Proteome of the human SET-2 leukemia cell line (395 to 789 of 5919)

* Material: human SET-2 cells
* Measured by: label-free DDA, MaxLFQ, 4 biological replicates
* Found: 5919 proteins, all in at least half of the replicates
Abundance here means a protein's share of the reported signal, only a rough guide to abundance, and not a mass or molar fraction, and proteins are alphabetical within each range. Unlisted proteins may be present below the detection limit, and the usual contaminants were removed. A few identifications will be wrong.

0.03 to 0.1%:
* ABCF1
* ACADVL
* ACAT2
* ACIN1
* ACTR2
* ADAR
* ADH5
* ADSL
* AHNAK
* AHSA1
* AIFM1
* AK3
* AKR1A1
* ALDH18A1
* ALDH4A1
* ALDOC
* ALYREF
* ANK1
* ANP32B
* ANXA11
* ANXA7
* AP2A1
* APEH
* APEX1
* APRT
* ARCN1
* ARF1
* ARHGAP1
* ARHGDIA
* ARHGEF2
* ARPC1B
* ARPC2
* ARPC3
* ATP1A1
* ATP6V1A
* BASP1
* CACYBP
* CAPNS1
* CAPZA1
* CBR1
* CCAR2
* CDC37
* CDC5L
* CKAP5
* CNDP2
* CNOT1
* COPB1
* COPB2
* COPG1
* CORO1C
* COX4I1
* COX5A
* CPOX
* CSDE1
* CTNNA1
* CTNND1
* CTPS1
* DBN1
* DDX6
* DECR1
* DHX30
* DNAJA1
* DNAJA2
* DNM2
* DNMT1
* ECH1
* ECHS1
* EHD1
* EIF2S1
* EIF2S2
* EIF2S3/EIF2S3B
* EIF3E
* EIF3F
* EIF3G
* EIF3J
* EIF3L
* EIF4A3
* EIF4H
* ERH
* ERP29
* ESD
* ETFB
* FABP5
* FARSA
* FARSB
* FDPS
* FECH
* FEN1
* FKBP1A
* FMC1/LUC7L2
* G3BP1
* GLO1
* GLRX3
* GLS
* GLUD1
* GMFG
* GSR
* GTF2I
* H2AC11/H2AC14/H2AC12/…
* HCFC1
* HCLS1
* HDGF
* HDLBP
* HLA-B
* HLA-C
* HMGA1
* HMGCS1
* HMGN3
* HNRNPA0
* HNRNPAB
* HNRNPDL
* HNRNPUL1
* HPRT1
* HSD17B10
* HSPA2
* HSPA6
* HSPB1
* IARS1
* IDH1
* INPP5D
* IPO4
* IPO7
* ISYNA1
* KHDRBS1
* KIF5B
* KPNA2
* LARS1
* LASP1
* LGALS1
* LMAN1
* LRBA
* LSS
* LYAR
* MAPRE1
* MARS1
* MKI67
* MSH6
* MT-CO2
* MTDH
* MYBBP1A
* MYL12A
* MYL6
* NAA15
* NAP1L1
* NARS1
* NAT10
* NHERF1
* NOP56
* NOP58
* NSFL1C
* NUDC
* NUP210
* NUP93
* OPA1
* PABPC4
* PDIA4
* PDS5B
* PEPD
* PFAS
* PFKP
* PGM2
* PICALM
* PIR
* PLIN3
* PNN
* PPM1G
* PPP1CA
* PPP1R12A
* PPP3CA
* PRDX2
* PRDX4
* PRDX5
* PRPF19
* PRRC2C
* PSIP1
* PSMA1
* PSMA2
* PSMA3
* PSMA6
* PSMA7
* PSMB1
* PSMB2
* PSMC1
* PSMC2
* PSMC3
* PSMC6
* PSMD11
* PSMD13
* PSMD3
* PSMD7
* PTPRC
* QARS1
* RAB10
* RAB1A
* RAB7A
* RAC2
* RANBP1
* RANGAP1
* RARS1
* RBM14
* RBM8A
* RNH1
* RPL10
* RPL13A
* RPL18A
* RPL24
* RPL27
* RPL27A
* RPL28
* RPL29
* RPL34
* RPL9
* RPS11
* RPS14
* RPS15
* RPS15A
* RPS26/RPS26P11
* RPS27
* RPS8
* RRBP1
* RRP1B
* RSL1D1
* RTCB
* SAP18
* SARS1
* SCP2
* SEC31A
* SEPTIN2
* SEPTIN7
* SERPINB6
* SERPINB9
* SERPINH1
* SF3A3
* SH3BGRL
* SH3BGRL3
* SKP1
* SLC25A3
* SLIRP
* SMARCA5
* SMARCC2
* SMC4
* SNRNP70
* SNRPA
* SNRPD2
* SNRPG/SNRPGP15
* SNU13
* SON
* SRI
* SRM
* SRP14
* SRP68
* SRRM2
* SRRT
* SRSF2
* SRSF6
* SRSF7
* SSRP1
* STAT3
* STAT5A
* STOM
* STRAP
* SUB1
* SUMO2
* TAF15
* TARDBP
* TBCB
* TBRG4
* TIMM44
* TMPO
* TOP2A
* TPP2
* TRA2B
* TTLL12
* TXNDC12
* TXNL1
* U2AF2
* U2SURP
* UBA2
* UBA6
* UBE2I
* UBE2L3
* UBE2V1
* UGGT1
* UNC13D
* UPF1
* UQCRC1
* UQCRC2
* USP14
* USP5
* USP7
* VDAC1
* VPS35
* XPO5
* YWHAB
* YWHAH
* YWHAQ
* ZC3HAV1

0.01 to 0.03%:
* AIMP2
* ALDH16A1
* ANPEP
* ATP5PB
* ATXN10
* ATXN2L
* B4DLN1 – Mitochondrial dicarboxylate carrier
* BCCIP
* BLMH
* BLVRA
* BTK
* BZW2
* CALU
* CAPRIN1
* CAPZA2
* CBX5
* CDC42
* COMMD2
* COX5B
* CPT1A
* DDX18
* DDX46
* DEK
* DPP3
* EIF1AY
* EIF3I
* EIF4G2
* EIF5
* FADS2
* FAH
* FAU
* FKBP3
* FKBP5
* GGH
* GRWD1
* H1-0
* H1-3
* H2BC21/H2BC11/H2BC3/…
* HADH
* HBS1L
* HEATR1
* HINT1
* HK1
* IDH3A
* IGF2BP3
* ITGB1
* KIF11
* MAT2A
* MDN1
* MTA2
* NACA
* NCAPD2
* NOP2
* NRDC
* NSF
* NSUN2
* NUDT21
* PAFAH1B3
* PDCD5
* PDS5A
* PHGDH
* PRKAR1A
* PRMT1
* PRPF6
* PSMB7
* PSMD12
* PSMD6
* PTPN1
* RAB14
* RALY
* RBM39
* RHOA
* RHOG
* RPL14
* RPL21
* RPL23
* RPL32
* RPL35A
* RPL36AL
* RPS28
* RTRAF
* SDHB
* SEPTIN6
* SMC2
* STK26
* STT3A
* STXBP2
* TOMM70
* TPD52L2
* TSN
* UBAP2L
* UBE2M
* UBTF
* USO1
* USP9X
* VBP1
* VRK1
* XRN2